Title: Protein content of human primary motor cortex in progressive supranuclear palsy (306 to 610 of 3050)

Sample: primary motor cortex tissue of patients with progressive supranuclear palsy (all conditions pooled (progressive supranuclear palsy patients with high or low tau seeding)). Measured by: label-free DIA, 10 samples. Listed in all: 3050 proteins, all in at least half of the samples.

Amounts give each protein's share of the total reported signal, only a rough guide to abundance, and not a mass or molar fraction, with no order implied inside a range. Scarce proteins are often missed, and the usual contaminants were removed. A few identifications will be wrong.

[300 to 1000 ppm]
  AAK1
  ABAT
  ACAA2
  ACP1
  ALDH2
  ALDH5A1
  AP2A2
  AP2B1
  AP2M1
  APLP1
  ATP5ME
  ATP8A2
  CADM2
  CADM3
  CAND1
  CBR3
  CCT3
  CDH13
  CFL2
  CHL1
  CNRIP1
  CRK
  CRYM
  CSRP1
  CSTB
  CTSB
  DCTN1
  DDAH2
  DKK3
  DLAT
  DLST
  DMTN
  DPYSL4
  DUT
  EEF1B2
  EEF2
  EPB41L2
  FABP5
  FGA
  FGB
  FTH1
  GAL3B
  GCSH
  GNB2
  GRB2
  GSTP1
  GUK1
  HADHB
  HAGH
  HNRNPC
  HNRNPD
  HNRNPK
  HSD17B10
  HSPA4L
  HSPB6
  HSPH1
  ICAM5
  IMMT
  KBTBD11
  KGD4
  LAMP2
  LMNA
  MAP6D1
  MLF2
  MT3
  MYL6
  NCDN
  NDUFA4
  NECAP1
  NOVA1
  NOVA2
  NPEPPS
  NPM1
  PABPC1
  PCBP2
  PCDH1
  PCLO
  PDPR
  PEA15
  PFDN2
  PFKM
  PFKP
  PHB1
  PHB2
  PHPT1
  PMP2
  PPIF
  PTGES3
  PTPRZ1
  PURA
  PVALB
  RAB3A
  RAC1
  RHOA
  RNH1
  SEPTIN3
  SEPTIN4
  SEPTIN5
  SFXN1
  SFXN3
  SH3GL2
  SHANK3
  SLC1A3
  SLC25A11
  SLC25A4
  SLC25A5
  SLC3A2
  ST13
  SYNGR1
  TUBA4B
  TUBB3
  TXN
  UQCRB
  UQCRH
  VAPB

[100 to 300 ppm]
  AARS1
  ABI1
  ABI2
  ACAN
  ACTN1
  ACTN4
  ACTR2
  ACYP1
  AIMP1
  AKR1A1
  AKR1B1
  ALCAM
  ALDH4A1
  ALDH9A1
  ANK3
  ANXA5
  AQP4
  ARF3
  ARL3
  ARPC1A
  ARPC5
  ASRGL1
  ATP2A2
  ATP2B1
  ATP2B2
  ATP5F1C
  ATP6V0D1
  BAIAP2
  BASP1
  C11orf54
  CADPS2
  CALU
  CAMK2B
  CAMK2G
  CANX
  CAPG
  CAST
  CCT4
  CCT5
  CCT7
  CCT8
  CD81
  CDC42EP1
  CDC42EP4
  CELF2
  CLIP2
  COL4A2
  CRIP2
  CTNND2
  DBI
  DBN1
  DDTL
  DECR1
  DEFA1
  DNM3
  DPP6
  DPYSL5
  ECHS1
  EHD3
  EPDR1
  EPN1
  ESD
  ETFB
  FABP3
  FARSB
  FASN
  FGG
  FKBP2
  FUS
  GATD1
  GDI2
  GLS
  GNAI1
  GNAI2
  GPRIN1
  GSTO1
  HADHA
  HAPLN1
  HCFC1
  HDGF
  HNRNPDL
  HNRNPH3
  HNRNPL
  HNRNPM
  HNRNPU
  HOMER1
  HPRT1
  HSP90B1
  HSPA4
  HSPG2
  IGHA1
  KLK6
  LAMC1
  LANCL1
  LAP3
  LRRC47
  LY6H
  LYNX1
  MAOB
  MAPK1
  MAPRE3
  MIDEAS
  MOBP
  MTFR1L
  MTHFD1
  MTPN
  MYO5A
  NAPB
  NCAM2
  NDRG2
  NDUFA12
  NDUFA5
  NDUFS4
  NDUFS8
  NDUFV1
  NDUFV3
  NEBL
  NEGR1
  NPC2
  NPTN
  NTM
  NUDCD2
  OSTF1
  PADI2
  PCNP
  PDCD5
  PDCD6IP
  PDHX
  PDXP
  PGD
  PGM1
  PHYHIP
  PLPBP
  PPT1
  PRKCSH
  PRRT2
  PSAP
  PSMD9
  RAB11A
  RAB35
  RAB7A
  RAN
  RHOB
  RPLP2
  RPS12
  SCG2
  SCP2
  SDHA
  SELENBP1
  SEPTIN9
  SERPINB6
  SFPQ
  SGTA
  SH3GL1
  SH3GLB2
  SHANK2
  SIRPB1
  SLC12A2
  SLIRP
  SNU13
  SPTBN2
  SRCIN1
  SRSF3
  STMN1
  STRAP
  STX7
  SUCLA2
  SV2A
  SYNJ1
  TALDO1
  TBCB
  TCP1
  THY1
  TIMM13
  TLN2
  TNKS1BP1
  TOM1L2
  TPD52L2
  TUBA3C
  TUBB2B
  TXNDC17
  TXNL1
  UBAP2L
  UBE2M
  UBE2V1
  VAT1
  WDR1
  WIPF3
  YWHAH
  YWHAQ